**B3KQ21 – cDNA FLJ32640 fis, clone SYNOV2001033, highly similar to U3 small nucleolar RNA-associated protein 6 homolog in Homo sapiens**

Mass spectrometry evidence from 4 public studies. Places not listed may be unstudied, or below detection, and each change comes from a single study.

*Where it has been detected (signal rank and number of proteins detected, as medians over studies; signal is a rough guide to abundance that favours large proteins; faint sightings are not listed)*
• T2 cells  rank 650 of 4700 (1 study)
• T24 cells  rank 1400 of 5700 (1 study)
• craniopharyngioma  rank 3600 of 5300 (1 study)

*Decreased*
• human gingival fibroblasts cultured in vitro | HSV-1 infection 36 h vs 0 h | 1.6x (n=3)